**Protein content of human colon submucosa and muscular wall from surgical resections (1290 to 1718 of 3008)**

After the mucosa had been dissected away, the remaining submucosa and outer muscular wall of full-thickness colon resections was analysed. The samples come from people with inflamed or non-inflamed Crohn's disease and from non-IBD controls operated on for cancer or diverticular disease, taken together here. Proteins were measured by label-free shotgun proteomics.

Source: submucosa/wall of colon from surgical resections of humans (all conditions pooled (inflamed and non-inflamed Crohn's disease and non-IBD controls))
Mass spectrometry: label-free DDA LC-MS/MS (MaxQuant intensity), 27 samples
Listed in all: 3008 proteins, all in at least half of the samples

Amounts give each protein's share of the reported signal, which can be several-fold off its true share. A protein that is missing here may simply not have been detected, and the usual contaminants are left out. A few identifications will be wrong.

1290. Small ribosomal subunit protein eS26 (RPS26/RPS26P11): 21 ppm
1291. Tensin-2 (TNS2): 21 ppm
1292. Protein phosphatase 1 regulatory subunit 14A (PPP1R14A): 21 ppm
1293. Acid ceramidase (ASAH1): 21 ppm
1294. Splicing factor 3B subunit 3 (SF3B3): 21 ppm
1295. Sorbitol dehydrogenase (SORD): 21 ppm
1296. Programmed cell death protein 4 (PDCD4): 21 ppm
1297. N-acetylmuramoyl-L-alanine amidase (PGLYRP2): 21 ppm
1298. Eukaryotic translation initiation factor 3 subunit I (EIF3I): 21 ppm
1299. DNA repair protein RAD50 (RAD50): 21 ppm
1300. Prolyl endopeptidase (PREP): 21 ppm
1301. Apolipoprotein L1 (APOL1): 21 ppm
1302. Galectin-3-binding protein (LGALS3BP): 20 ppm
1303. Large ribosomal subunit protein uL14 (RPL23): 20 ppm
1304. Paralemmin-1 (PALM): 20 ppm
1305. Syntaxin-binding protein 3 (STXBP3): 20 ppm
1306. Eukaryotic translation initiation factor 4H (EIF4H): 20 ppm
1307. Echinoderm microtubule-associated protein-like 4 (EML4): 20 ppm
1308. Inositol polyphosphate 5-phosphatase OCRL (OCRL): 20 ppm
1309. Cytochrome c oxidase subunit 7A2, mitochondrial (COX7A2): 20 ppm
1310. NADH dehydrogenase [ubiquinone] flavoprotein 2, mitochondrial (NDUFV2): 20 ppm
1311. Eukaryotic translation initiation factor 2 subunit 2 (EIF2S2): 20 ppm
1312. Tetranectin (CLEC3B): 20 ppm
1313. Catenin delta-1 (CTNND1): 20 ppm
1314. Complement factor I (CFI): 20 ppm
1315. TAR DNA-binding protein 43 (TARDBP): 20 ppm
1316. Thioredoxin domain-containing protein 17 (TXNDC17): 20 ppm
1317. Ninein-like protein (NINL): 20 ppm
1318. Integrin alpha-3 (ITGA3): 20 ppm
1319. Peptidyl-prolyl cis-trans isomerase FKBP3 (FKBP3): 20 ppm
1320. Small ribosomal subunit protein eS10 (RPS10/RPS10P5): 20 ppm
1321. Deaminated glutathione amidase (NIT1): 20 ppm
1322. Interleukin enhancer-binding factor 2 (ILF2): 20 ppm
1323. FUN14 domain-containing protein 2 (FUNDC2): 20 ppm
1324. Methionine adenosyltransferase 2 subunit beta (MAT2B): 20 ppm
1325. von Willebrand factor A domain-containing protein 1 (VWA1): 20 ppm
1326. Serum amyloid A-4 protein (SAA4): 20 ppm
1327. Transcriptional coactivator YAP1 (YAP1): 20 ppm
1328. NADH dehydrogenase [ubiquinone] 1 alpha subcomplex subunit 12 (NDUFA12): 20 ppm
1329. Ras-interacting protein 1 (RASIP1): 20 ppm
1330. Protein SGT1 homolog (SUGT1): 19 ppm
1331. Apoptosis inhibitor 5 (API5): 19 ppm
1332. Vacuolar protein sorting-associated protein 29 (VPS29): 19 ppm
1333. Protein S100-A12 (S100A12): 19 ppm
1334. 26S proteasome non-ATPase regulatory subunit 3 (PSMD3): 19 ppm
1335. AP-2 complex subunit alpha-1 (AP2A1): 19 ppm
1336. Host cell factor 1 (HCFC1): 19 ppm
1337. ATP-binding cassette sub-family E member 1 (ABCE1): 19 ppm
1338. Mitogen-activated protein kinase 3 (MAPK3): 19 ppm
1339. 26S proteasome regulatory subunit 4 (PSMC1): 19 ppm
1340. PALM2-AKAP2 fusion protein (PALM2AKAP2): 19 ppm
1341. 26S proteasome regulatory subunit 6A (PSMC3): 19 ppm
1342. Iron-sulfur cluster assembly factor IBA57, mitochondrial (IBA57): 19 ppm
1343. Mesencephalic astrocyte-derived neurotrophic factor (MANF): 19 ppm
1344. Heat shock protein beta-8 (HSPB8): 19 ppm
1345. Mitochondrial fission 1 protein (FIS1): 19 ppm
1346. UDP-glucose 4-epimerase (GALE): 19 ppm
1347. ATP synthase peripheral stalk subunit F6, mitochondrial (ATP5PF): 19 ppm
1348. Serine/threonine-protein kinase WNK1 (WNK1): 19 ppm
1349. Coiled-coil domain-containing protein 6 (CCDC6): 19 ppm
1350. Hematopoietic lineage cell-specific protein (HCLS1): 19 ppm
1351. 26S proteasome non-ATPase regulatory subunit 6 (PSMD6): 19 ppm
1352. Galactokinase (GALK1): 19 ppm
1353. CCHC-type zinc finger nucleic acid binding protein (CNBP): 19 ppm
1354. Structural maintenance of chromosomes protein 3 (SMC3): 19 ppm
1355. Eukaryotic translation initiation factor 5 (EIF5): 19 ppm
1356. Proteasomal ubiquitin receptor ADRM1 (ADRM1): 19 ppm
1357. Omega-amidase NIT2 (NIT2): 19 ppm
1358. NADH dehydrogenase [ubiquinone] 1 alpha subcomplex subunit 7 (NDUFA7): 19 ppm
1359. GDP-L-fucose synthase (GFUS): 19 ppm
1360. Large ribosomal subunit protein eL8 (RPL7A): 19 ppm
1361. Cathelicidin antimicrobial peptide (CAMP): 19 ppm
1362. Heterogeneous nuclear ribonucleoprotein H3 (HNRNPH3): 19 ppm
1363. WD repeat-containing protein 44 (WDR44): 19 ppm
1364. Ras-related protein Rab-35 (RAB35): 19 ppm
1365. Bifunctional epoxide hydrolase 2 (EPHX2): 19 ppm
1366. Protein unc-45 homolog A (UNC45A): 18 ppm
1367. Immunoglobulin heavy variable 4-34 (IGHV4-34/IGHV4-59): 18 ppm
1368. Lambda-crystallin homolog (CRYL1): 18 ppm
1369. Protein FAM162A (FAM162A): 18 ppm
1370. Ubiquitin-conjugating enzyme E2 D2 (UBE2D2/UBE2D3): 18 ppm
1371. Protein phosphatase inhibitor 2 (PPP1R2/PPP1R2B): 18 ppm
1372. Myosin-15 (MYH15): 18 ppm
1373. Gamma-adducin (ADD3): 18 ppm
1374. Syntaxin-binding protein 1 (STXBP1): 18 ppm
1375. Sterol carrier protein 2 (SCP2): 18 ppm
1376. Protein polybromo-1 (PBRM1): 18 ppm
1377. NEDD8-activating enzyme E1 regulatory subunit (NAE1): 18 ppm
1378. Nck-associated protein 1 (NCKAP1): 18 ppm
1379. Nucleoside diphosphate kinase 3 (NME3): 18 ppm
1380. Rap1 GTPase-GDP dissociation stimulator 1 (RAP1GDS1): 18 ppm
1381. Fumarylacetoacetase (FAH): 18 ppm
1382. Serine/threonine-protein phosphatase 2A catalytic subunit beta isoform (PPP2CB): 18 ppm
1383. Tropomyosin beta chain (TPM2): 18 ppm
1384. Endoplasmic reticulum aminopeptidase 1 (ERAP1): 18 ppm
1385. Prefoldin subunit 6 (PFDN6): 18 ppm
1386. Large ribosomal subunit protein uL13 (RPL13A/RPL13AP3): 18 ppm
1387. NADH dehydrogenase [ubiquinone] 1 beta subcomplex subunit 11, mitochondrial (NDUFB11): 18 ppm
1388. Aldehyde dehydrogenase family 16 member A1 (ALDH16A1): 18 ppm
1389. Leucine-rich repeat-containing protein 59 (LRRC59): 18 ppm
1390. Synaptosomal-associated protein 23 (SNAP23): 18 ppm
1391. Complement C1q subcomponent subunit A (C1QA): 18 ppm
1392. Guanine nucleotide-binding protein subunit alpha-13 (GNA13): 18 ppm
1393. Junctional adhesion molecule C (JAM3): 18 ppm
1394. Dedicator of cytokinesis protein 1 (DOCK1): 18 ppm
1395. RNA-binding protein 3 (RBM3): 18 ppm
1396. COP9 signalosome complex subunit 5 (COPS5): 18 ppm
1397. U6 snRNA-associated Sm-like protein LSm3 (LSM3): 18 ppm
1398. Glia maturation factor gamma (GMFG): 17 ppm
1399. NADH dehydrogenase [ubiquinone] iron-sulfur protein 6, mitochondrial (NDUFS6): 17 ppm
1400. Protein 4.1 (EPB41): 17 ppm
1401. Apoptosis-associated speck-like protein containing a CARD (PYCARD): 17 ppm
1402. ADP-ribosylation factor 5 (ARF5): 17 ppm
1403. NADP-dependent malic enzyme (ME1): 17 ppm
1404. Scaffold attachment factor B1 (SAFB): 17 ppm
1405. Cytochrome b-c1 complex subunit 9 (UQCR10): 17 ppm
1406. Transmembrane emp24 domain-containing protein 10 (TMED10): 17 ppm
1407. Guanine nucleotide-binding protein G(I)/G(S)/G(O) subunit gamma-2 (GNG2): 17 ppm
1408. Protein DEK (DEK): 17 ppm
1409. Probable aminopeptidase NPEPL1 (NPEPL1): 17 ppm
1410. Proteasome inhibitor PI31 subunit (PSMF1): 17 ppm
1411. Cell adhesion molecule 3 (CADM3): 17 ppm
1412. Eukaryotic translation initiation factor 1 (EIF1/EIF1B): 17 ppm
1413. Transmembrane emp24 domain-containing protein 2 (TMED2): 17 ppm
1414. 26S proteasome non-ATPase regulatory subunit 10 (PSMD10): 17 ppm
1415. Atlastin-2 (ATL2): 17 ppm
1416. Mitochondrial proton/calcium exchanger protein (LETM1): 17 ppm
1417. Apoptosis regulator BAX (BAX): 17 ppm
1418. Cytochrome b5 type B (CYB5B): 17 ppm
1419. Acetyl-CoA acetyltransferase, cytosolic (ACAT2): 17 ppm
1420. Mitochondrial antiviral-signaling protein (MAVS): 17 ppm
1421. 3-hydroxyisobutyryl-CoA hydrolase, mitochondrial (HIBCH): 17 ppm
1422. Syntaxin-4 (STX4): 17 ppm
1423. Ras-related protein Rab-21 (RAB21): 17 ppm
1424. Elongin-B (ELOB): 17 ppm
1425. Complement C1q subcomponent subunit B (C1QB): 17 ppm
1426. Centromere protein F (CENPF): 17 ppm
1427. Myc box-dependent-interacting protein 1 (BIN1): 17 ppm
1428. U5 small nuclear ribonucleoprotein 200 kDa helicase (SNRNP200): 17 ppm
1429. Retinal dehydrogenase 2 (ALDH1A2): 17 ppm
1430. Tyrosine-protein phosphatase non-receptor type 6 (PTPN6): 17 ppm
1431. Lysosome membrane protein 2 (SCARB2): 17 ppm
1432. Glycogen phosphorylase, liver form (PYGL): 16 ppm
1433. V-type proton ATPase subunit E 1 (ATP6V1E1): 16 ppm
1434. Protein farnesyltransferase/geranylgeranyltransferase type-1 subunit alpha (FNTA): 16 ppm
1435. Histamine N-methyltransferase (HNMT): 16 ppm
1436. Protein phosphatase 1A (PPM1A): 16 ppm
1437. Endonuclease domain-containing 1 protein (ENDOD1): 16 ppm
1438. Periplakin (PPL): 16 ppm
1439. Eukaryotic translation initiation factor 3 subunit G (EIF3G): 16 ppm
1440. Ketosamine-3-kinase (FN3KRP): 16 ppm
1441. 4'-phosphopantetheine phosphatase (PANK4): 16 ppm
1442. Prostaglandin G/H synthase 1 (PTGS1): 16 ppm
1443. DnaJ homolog subfamily B member 11 (DNAJB11): 16 ppm
1444. Neuronal calcium sensor 1 (NCS1): 16 ppm
1445. GRB2-associated-binding protein 1 (GAB1): 16 ppm
1446. Heat shock protein 105 kDa (HSPH1): 16 ppm
1447. Plasmalemma vesicle-associated protein (PLVAP): 16 ppm
1448. RNA-binding protein RO60 (RO60): 16 ppm
1449. Eukaryotic peptide chain release factor subunit 1 (ETF1): 16 ppm
1450. Hepatocyte growth factor-regulated tyrosine kinase substrate (HGS): 16 ppm
1451. DDRGK domain-containing protein 1 (DDRGK1): 16 ppm
1452. Flotillin-2 (FLOT2): 16 ppm
1453. PRA1 family protein 3 (ARL6IP5): 16 ppm
1454. Hepatoma-derived growth factor-related protein 3 (HDGFL3): 16 ppm
1455. Tumor protein D52 (TPD52): 16 ppm
1456. Calcium-binding protein 39-like (CAB39L): 16 ppm
1457. Myosin phosphatase Rho-interacting protein (MPRIP): 16 ppm
1458. Caspase-1 (CASP1): 16 ppm
1459. Signal transducer and activator of transcription 5A (STAT5A): 16 ppm
1460. Transforming acidic coiled-coil-containing protein 1 (TACC1): 16 ppm
1461. Ras-related protein Rab-18 (RAB18): 16 ppm
1462. Eosinophil cationic protein (RNASE3): 16 ppm
1463. Pyridoxal kinase (PDXK): 16 ppm
1464. Glypican-4 (GPC4): 16 ppm
1465. Protein argonaute-2 (AGO2): 16 ppm
1466. Glutamate--cysteine ligase catalytic subunit (GCLC): 16 ppm
1467. CD166 antigen (ALCAM): 16 ppm
1468. NADH dehydrogenase [ubiquinone] 1 beta subcomplex subunit 4 (NDUFB4): 16 ppm
1469. Thiosulfate sulfurtransferase (TST): 16 ppm
1470. Guanine nucleotide-binding protein G(i) subunit alpha-1 (GNAI1): 16 ppm
1471. Large ribosomal subunit protein eL33 (RPL35A): 16 ppm
1472. Vitamin K-dependent protein S (PROS1): 16 ppm
1473. Corticosteroid-binding globulin (SERPINA6): 16 ppm
1474. Ankyrin-1 (ANK1): 16 ppm
1475. Replication protein A 70 kDa DNA-binding subunit (RPA1): 16 ppm
1476. Farnesyl pyrophosphate synthase (FDPS): 16 ppm
1477. Actin-binding protein WASF2 (WASF2): 16 ppm
1478. Ras GTPase-activating protein-binding protein 2 (G3BP2): 15 ppm
1479. 5'-nucleotidase (NT5E): 15 ppm
1480. 1,4-alpha-glucan-branching enzyme (GBE1): 15 ppm
1481. Ubiquitin carboxyl-terminal hydrolase isozyme L3 (UCHL3): 15 ppm
1482. Probable ATP-dependent RNA helicase DDX5 (DDX5): 15 ppm
1483. Optineurin (OPTN): 15 ppm
1484. Vesicle-associated membrane protein-associated protein B/C (VAPB): 15 ppm
1485. Platelet glycoprotein 4 (CD36): 15 ppm
1486. Protein LZIC (LZIC): 15 ppm
1487. A-kinase anchor protein 9 (AKAP9): 15 ppm
1488. Serine/threonine-protein kinase Nek9 (NEK9): 15 ppm
1489. Lymphocyte-specific protein 1 (LSP1): 15 ppm
1490. Hippocalcin-like protein 1 (HPCAL1/HPCA): 15 ppm
1491. Polyadenylate-binding protein 2 (PABPN1): 15 ppm
1492. 26S proteasome non-ATPase regulatory subunit 7 (PSMD7): 15 ppm
1493. Protein TFG (TFG): 15 ppm
1494. Acyl-protein thioesterase 1 (LYPLA1): 15 ppm
1495. Dual specificity mitogen-activated protein kinase kinase 2 (MAP2K2): 15 ppm
1496. 3-ketodihydrosphingosine reductase (KDSR): 15 ppm
1497. Mas-related G-protein coupled receptor member F (MRGPRF): 15 ppm
1498. Tapasin (TAPBP): 15 ppm
1499. Guanine nucleotide-binding protein G(i) subunit alpha-3 (GNAI3): 15 ppm
1500. Ran GTPase-activating protein 1 (RANGAP1): 15 ppm
1501. Immunoglobulin lambda variable 7-43 (IGLV7-43): 15 ppm
1502. NADH dehydrogenase [ubiquinone] iron-sulfur protein 2, mitochondrial (NDUFS2): 15 ppm
1503. Transmembrane protein 205 (TMEM205): 15 ppm
1504. BUB3-interacting and GLEBS motif-containing protein ZNF207 (ZNF207): 15 ppm
1505. Ubiquilin-2 (UBQLN2): 15 ppm
1506. Microtubule-actin cross-linking factor 1, isoforms 1/2/3/4/5 (MACF1): 15 ppm
1507. AH receptor-interacting protein (AIP): 15 ppm
1508. Mitotic checkpoint protein BUB3 (BUB3): 15 ppm
1509. Intercellular adhesion molecule 1 (ICAM1): 15 ppm
1510. Cullin-3 (CUL3): 15 ppm
1511. PITH domain-containing protein 1 (PITHD1): 15 ppm
1512. Stalled ribosome sensor GCN1 (GCN1): 15 ppm
1513. Phosphatidylinositol-3-phosphatase SAC1 (SACM1L): 15 ppm
1514. CDK5 regulatory subunit-associated protein 3 (CDK5RAP3): 15 ppm
1515. 3'(2'),5'-bisphosphate nucleotidase 1 (BPNT1): 15 ppm
1516. Signal transducer and activator of transcription 2 (STAT2): 15 ppm
1517. Peptidyl-prolyl cis-trans isomerase NIMA-interacting 1 (PIN1): 15 ppm
1518. Small ribosomal subunit protein uS19 (RPS15): 15 ppm
1519. Proto-oncogene tyrosine-protein kinase Src (SRC): 15 ppm
1520. Heat shock protein 75 kDa, mitochondrial (TRAP1): 15 ppm
1521. Small glutamine-rich tetratricopeptide repeat-containing protein alpha (SGTA): 15 ppm
1522. Ubiquitin-like protein 5 (UBL5): 15 ppm
1523. Kinesin light chain 4 (KLC4): 15 ppm
1524. Probable ATP-dependent RNA helicase DDX6 (DDX6): 15 ppm
1525. Pre-mRNA-processing factor 19 (PRPF19): 15 ppm
1526. Sorting nexin-12 (SNX12): 15 ppm
1527. Nucleosome assembly protein 1-like 1 (NAP1L1): 14 ppm
1528. m7GpppX diphosphatase (DCPS): 14 ppm
1529. U6 snRNA-associated Sm-like protein LSm8 (LSM8): 14 ppm
1530. Protein BRICK1 (BRK1): 14 ppm
1531. LIM domain and actin-binding protein 1 (LIMA1): 14 ppm
1532. Dipeptidyl peptidase 1 (CTSC): 14 ppm
1533. Protein LYRIC (MTDH): 14 ppm
1534. Xaa-Pro aminopeptidase 1 (XPNPEP1): 14 ppm
1535. Small COPII coat GTPase SAR1A (SAR1A): 14 ppm
1536. Neutrophil elastase (ELANE): 14 ppm
1537. Large ribosomal subunit protein eL38 (RPL38): 14 ppm
1538. Collagen alpha-1(IV) chain (COL4A1/COL4A5): 14 ppm
1539. Ras-related protein Rab-8B (RAB8B): 14 ppm
1540. Spondin-1 (SPON1): 14 ppm
1541. Rab GTPase-activating protein 1 (RABGAP1): 14 ppm
1542. NADH dehydrogenase [ubiquinone] 1 alpha subcomplex subunit 13 (NDUFA13): 14 ppm
1543. Cdc42-interacting protein 4 (TRIP10): 14 ppm
1544. Myeloid cell nuclear differentiation antigen (MNDA): 14 ppm
1545. FERM, ARHGEF and pleckstrin domain-containing protein 1 (FARP1): 14 ppm
1546. RUN and FYVE domain-containing protein 1 (RUFY1): 14 ppm
1547. Ubiquitin-like modifier-activating enzyme 6 (UBA6): 14 ppm
1548. Latent-transforming growth factor beta-binding protein 4 (LTBP4): 14 ppm
1549. C-type mannose receptor 2 (MRC2): 14 ppm
1550. CTP synthase 1 (CTPS1): 14 ppm
1551. Cytoplasmic dynein 1 light intermediate chain 1 (DYNC1LI1): 14 ppm
1552. Structural maintenance of chromosomes protein 1A (SMC1A): 14 ppm
1553. Protein NipSnap homolog 2 (NIPSNAP2): 14 ppm
1554. Desmoplakin (DSP): 14 ppm
1555. Trifunctional purine biosynthetic protein adenosine-3 (GART): 14 ppm
1556. 26S proteasome non-ATPase regulatory subunit 12 (PSMD12): 14 ppm
1557. Ubiquitin-fold modifier 1 (UFM1): 14 ppm
1558. Microfibril-associated glycoprotein 4 (MFAP4): 14 ppm
1559. Sec1 family domain-containing protein 1 (SCFD1): 14 ppm
1560. cGMP-specific 3',5'-cyclic phosphodiesterase (PDE5A): 14 ppm
1561. Triokinase/FMN cyclase (TKFC): 14 ppm
1562. Myeloid-derived growth factor (MYDGF): 14 ppm
1563. D-glutamate cyclase, mitochondrial (DGLUCY): 14 ppm
1564. von Willebrand factor A domain-containing protein 5A (VWA5A): 14 ppm
1565. Methyl-CpG-binding protein 2 (MECP2): 14 ppm
1566. Pleckstrin homology domain-containing family O member 2 (PLEKHO2): 14 ppm
1567. Matrix metalloproteinase-9 (MMP9): 14 ppm
1568. Eukaryotic translation initiation factor 5B (EIF5B): 14 ppm
1569. Disintegrin and metalloproteinase domain-containing protein 10 (ADAM10): 14 ppm
1570. NHP2-like protein 1 (SNU13): 14 ppm
1571. Cadherin-13 (CDH13): 14 ppm
1572. Clathrin light chain A (CLTA): 14 ppm
1573. Protein phosphatase 1F (PPM1F): 14 ppm
1574. Alpha-synuclein (SNCA): 14 ppm
1575. Rho-related GTP-binding protein RhoG (RHOG): 14 ppm
1576. Hepatoma-derived growth factor-related protein 2 (HDGFL2): 14 ppm
1577. Putative RNA-binding protein Luc7-like 2 (LUC7L2/LUC7L): 14 ppm
1578. Azurocidin (AZU1): 14 ppm
1579. SUMO-activating enzyme subunit 2 (UBA2): 14 ppm
1580. Large ribosomal subunit protein eL34 (RPL34): 14 ppm
1581. DCC-interacting protein 13-alpha (APPL1): 14 ppm
1582. Transcriptional regulator protein Pur-beta (PURB): 14 ppm
1583. NADH dehydrogenase [ubiquinone] 1 beta subcomplex subunit 7 (NDUFB7): 14 ppm
1584. Glutamine--fructose-6-phosphate aminotransferase [isomerizing] 1 (GFPT1): 13 ppm
1585. Small COPII coat GTPase SAR1B (SAR1B): 13 ppm
1586. Electron transfer flavoprotein-ubiquinone oxidoreductase, mitochondrial (ETFDH): 13 ppm
1587. Calcium-binding protein 39 (CAB39): 13 ppm
1588. Splicing factor 3B subunit 1 (SF3B1): 13 ppm
1589. Complement factor H-related protein 1 (CFHR1): 13 ppm
1590. Caprin-1 (CAPRIN1): 13 ppm
1591. Guanine nucleotide-binding protein subunit beta-4 (GNB4): 13 ppm
1592. Hydroxymethylglutaryl-CoA lyase, mitochondrial (HMGCL): 13 ppm
1593. Mannose-1-phosphate guanylyltransferase regulatory subunit alpha (GMPPA): 13 ppm
1594. Glutathione S-transferase 3, mitochondrial (MGST3): 13 ppm
1595. Carnitine O-palmitoyltransferase 2, mitochondrial (CPT2): 13 ppm
1596. Isoleucine--tRNA ligase, cytoplasmic (IARS1): 13 ppm
1597. Plexin-B2 (PLXNB2): 13 ppm
1598. Crk-like protein (CRKL): 13 ppm
1599. Protein transport protein Sec61 subunit alpha isoform 1 (SEC61A1): 13 ppm
1600. Serine hydroxymethyltransferase, mitochondrial (SHMT2): 13 ppm
1601. Nucleobindin-2 (NUCB2): 13 ppm
1602. Glycylpeptide N-tetradecanoyltransferase 1 (NMT1/NMT2): 13 ppm
1603. Large ribosomal subunit protein eL20 (RPL18A): 13 ppm
1604. Charged multivesicular body protein 4a (CHMP4A): 13 ppm
1605. Complement component C6 (C6): 13 ppm
1606. Adenosine kinase (ADK): 13 ppm
1607. Malectin (MLEC): 13 ppm
1608. Phosphoenolpyruvate carboxykinase [GTP], mitochondrial (PCK2): 13 ppm
1609. Inter-alpha-trypsin inhibitor heavy chain H3 (ITIH3): 13 ppm
1610. 26S proteasome non-ATPase regulatory subunit 14 (PSMD14): 13 ppm
1611. Dipeptidyl peptidase 2 (DPP7): 13 ppm
1612. Stromal interaction molecule 1 (STIM1): 13 ppm
1613. Neutrophil gelatinase-associated lipocalin (LCN2): 13 ppm
1614. Protein S100-P (S100P): 13 ppm
1615. Malignant T-cell-amplified sequence 1 (MCTS1): 13 ppm
1616. Eukaryotic translation initiation factor 3 subunit F (EIF3F): 13 ppm
1617. Pyridoxal phosphate homeostasis protein (PLPBP): 13 ppm
1618. Guanylate cyclase soluble subunit alpha-1 (GUCY1A1): 13 ppm
1619. Ras-related protein Rab-1B (RAB1B): 13 ppm
1620. NADPH oxidase 2 (CYBB): 13 ppm
1621. Serine/threonine-protein phosphatase 5 (PPP5C): 13 ppm
1622. Regulator of nonsense transcripts 1 (UPF1): 13 ppm
1623. MICOS complex subunit MIC27 (APOOL): 13 ppm
1624. Sorting nexin-9 (SNX9): 13 ppm
1625. SERPINE1 mRNA-binding protein 1 (SERBP1): 13 ppm
1626. ATP-binding cassette sub-family F member 1 (ABCF1): 13 ppm
1627. Adapter molecule crk (CRK): 13 ppm
1628. Signal peptide peptidase (HM13): 13 ppm
1629. Prefoldin subunit 5 (PFDN5): 13 ppm
1630. Trafficking protein particle complex subunit 3 (TRAPPC3): 13 ppm
1631. COP9 signalosome complex subunit 2 (COPS2): 13 ppm
1632. Stabilin-1 (STAB1): 13 ppm
1633. Splicing factor 3A subunit 3 (SF3A3): 13 ppm
1634. Mannose-1-phosphate guanylyltransferase catalytic subunit beta (GMPPB): 12 ppm
1635. Golgi resident protein GCP60 (ACBD3): 12 ppm
1636. Peroxidasin homolog (PXDN): 12 ppm
1637. Apolipoprotein C-II (APOC2): 12 ppm
1638. Retinol-binding protein 4 (RBP4): 12 ppm
1639. Ras GTPase-activating protein-binding protein 1 (G3BP1): 12 ppm
1640. PC4 and SFRS1-interacting protein (PSIP1): 12 ppm
1641. Cullin-1 (CUL1): 12 ppm
1642. DnaJ homolog subfamily B member 4 (DNAJB4): 12 ppm
1643. Apoptotic chromatin condensation inducer in the nucleus (ACIN1): 12 ppm
1644. Anterior gradient protein 2 homolog (AGR2): 12 ppm
1645. Platelet-activating factor acetylhydrolase IB subunit alpha1 (PAFAH1B3): 12 ppm
1646. Mitochondrial import inner membrane translocase subunit TIM44 (TIMM44): 12 ppm
1647. 116 kDa U5 small nuclear ribonucleoprotein component (EFTUD2): 12 ppm
1648. GTPase KRas (KRAS): 12 ppm
1649. Myotonin-protein kinase (DMPK): 12 ppm
1650. ADP-ribosylation factor-like protein 3 (ARL3): 12 ppm
1651. ELKS/Rab6-interacting/CAST family member 1 (ERC1): 12 ppm
1652. NADH dehydrogenase [ubiquinone] iron-sulfur protein 8, mitochondrial (NDUFS8): 12 ppm
1653. Protein diaphanous homolog 1 (DIAPH1): 12 ppm
1654. ProSAAS (PCSK1N): 12 ppm
1655. Hydroxysteroid dehydrogenase-like protein 2 (HSDL2): 12 ppm
1656. Tubulin beta-4A chain (TUBB4A): 12 ppm
1657. Histone-binding protein RBBP4 (RBBP4): 12 ppm
1658. ERO1-like protein alpha (ERO1A): 12 ppm
1659. HCLS1-binding protein 3 (HS1BP3): 12 ppm
1660. Serine/arginine-rich splicing factor 7 (SRSF7): 12 ppm
1661. Transmembrane protein 245 (TMEM245): 12 ppm
1662. MICOS complex subunit MIC13 (MICOS13): 12 ppm
1663. 2-iminobutanoate/2-iminopropanoate deaminase (RIDA): 12 ppm
1664. Ras-related protein R-Ras2 (RRAS2): 12 ppm
1665. Beta-hexosaminidase subunit beta (HEXB): 12 ppm
1666. Heat shock 70 kDa protein 12A (HSPA12A): 12 ppm
1667. Protein disulfide-isomerase TMX3 (TMX3): 12 ppm
1668. Ferrochelatase, mitochondrial (FECH): 12 ppm
1669. Methionine--tRNA ligase, cytoplasmic (MARS1): 12 ppm
1670. Transmembrane glycoprotein NMB (GPNMB): 12 ppm
1671. NADH dehydrogenase [ubiquinone] 1 alpha subcomplex subunit 10, mitochondrial (NDUFA10): 12 ppm
1672. Tax1-binding protein 3 (TAX1BP3): 12 ppm
1673. Neural cell adhesion molecule L1-like protein (CHL1): 12 ppm
1674. Sodium/potassium-transporting ATPase subunit beta-3 (ATP1B3): 12 ppm
1675. E3 UFM1-protein ligase 1 (UFL1): 12 ppm
1676. Estradiol 17-beta-dehydrogenase 11 (HSD17B11): 12 ppm
1677. NADH dehydrogenase [ubiquinone] iron-sulfur protein 4, mitochondrial (NDUFS4): 12 ppm
1678. Integrin alpha-6 (ITGA6): 12 ppm
1679. Mitogen-activated protein kinase kinase kinase 20 (MAP3K20): 12 ppm
1680. Interferon-inducible double-stranded RNA-dependent protein kinase activator A (PRKRA): 12 ppm
1681. Zinc transporter SLC39A7 (SLC39A7): 12 ppm
1682. CLIP-associating protein 1 (CLASP1): 12 ppm
1683. HLA class II histocompatibility antigen, DP alpha 1 chain (HLA-DPA1): 11 ppm
1684. Microtubule-associated protein 6 (MAP6): 11 ppm
1685. Cold shock domain-containing protein E1 (CSDE1): 11 ppm
1686. Adhesion G protein-coupled receptor E5 (ADGRE5): 11 ppm
1687. Heterogeneous nuclear ribonucleoprotein U-like protein 1 (HNRNPUL1): 11 ppm
1688. Clathrin interactor 1 (CLINT1): 11 ppm
1689. Protein FAM114A2 (FAM114A2): 11 ppm
1690. Eukaryotic translation initiation factor 3 subunit K (EIF3K): 11 ppm
1691. BOS complex subunit NOMO1 (NOMO1/NOMO3/NOMO2): 11 ppm
1692. Spartin (SPART): 11 ppm
1693. Acyl-coenzyme A thioesterase 13 (ACOT13): 11 ppm
1694. Galectin-10 (CLC): 11 ppm
1695. Protein FAM98B (FAM98B): 11 ppm
1696. Cation-dependent mannose-6-phosphate receptor (M6PR): 11 ppm
1697. Mitochondrial Rho GTPase 2 (RHOT2): 11 ppm
1698. Platelet endothelial cell adhesion molecule (PECAM1): 11 ppm
1699. Phenylalanine--tRNA ligase alpha subunit (FARSA): 11 ppm
1700. Small ribosomal subunit protein uS12 (RPS23): 11 ppm
1701. Vesicle-associated membrane protein 5 (VAMP5): 11 ppm
1702. Allograft inflammatory factor 1 (AIF1): 11 ppm
1703. Phosphatidylinositol transfer protein alpha isoform (PITPNA): 11 ppm
1704. Putative lipid scramblase CLPTM1 (CLPTM1): 11 ppm
1705. Ran-binding protein 3 (RANBP3): 11 ppm
1706. Argininosuccinate lyase (ASL): 11 ppm
1707. Olfactomedin-like protein 3 (OLFML3): 11 ppm
1708. Sorting and assembly machinery component 50 homolog (SAMM50): 11 ppm
1709. CDP-diacylglycerol--inositol 3-phosphatidyltransferase (CDIPT): 11 ppm
1710. Four and a half LIM domains protein 2 (FHL2): 11 ppm
1711. Glypican-1 (GPC1): 11 ppm
1712. Catechol O-methyltransferase (COMT): 11 ppm
1713. TATA-binding protein-associated factor 2N (TAF15/FUS): 11 ppm
1714. Small nuclear ribonucleoprotein-associated protein N (SNRPN/SNRPB): 11 ppm
1715. Inverted formin-2 (INF2): 11 ppm
1716. Pseudouridine-5'-phosphatase (PUDP): 11 ppm
1717. Thy-1 membrane glycoprotein (THY1): 11 ppm
1718. Fibulin-5 (FBLN5): 11 ppm